**Uncharacterized protein (EEF1D), Cavia porcellus**

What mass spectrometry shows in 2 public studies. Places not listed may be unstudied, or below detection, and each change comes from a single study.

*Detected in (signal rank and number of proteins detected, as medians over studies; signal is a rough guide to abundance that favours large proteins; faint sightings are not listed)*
  retina; #520 of 6600 (1 study)
  sclera; #560 of 6100 (1 study)
  choroid; #610 of 6700 (1 study)
  cochlea; #430 of 1300 (1 study)